Pseudomonas putida fadAx 3-ketoacyl-CoA thiolase [Q88KS4]

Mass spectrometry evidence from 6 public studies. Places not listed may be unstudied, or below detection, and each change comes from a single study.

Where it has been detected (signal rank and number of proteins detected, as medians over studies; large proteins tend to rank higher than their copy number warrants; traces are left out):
• cultured cells: #950 of 1900 (6 studies, 580 to 1300)

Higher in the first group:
• gacA deletion vs parent strain, in engineered Pseudomonas putida KT2440 strain 2162 cells: 1.6-fold (n=4)
• acetate vs glucose as carbon source, in Pseudomonas putida KT2440 wild-type strain cultures: 12-fold (n=3)
• 0.5 g/L isoprenol vs glucose, in Pseudomonas putida KT2440 wild-type cells carrying plasmid pTE518: 2.3-fold (n=2)
• 1 g/L isoprenol vs glucose, in Pseudomonas putida KT2440 wild-type cells carrying plasmid pTE518: 3.3-fold (n=2)
• 2 g/L isoprenol vs glucose, in Pseudomonas putida KT2440 wild-type cells carrying plasmid pTE518: 4.1-fold (n=2)
• 24 h vs 8 h in deepwell plates, in Pseudomonas putida KT2440 engineered strain 2595: 2.1-fold (n=3); this study has 3 more such comparisons

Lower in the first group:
• acetate-evolved clone vs parental strain, both grown in 100 mM acetate, in genome-reduced Pseudomonas putida KT2440 SEM1.4 cells grown on acetate minimal medium: 1.9-fold (n=4)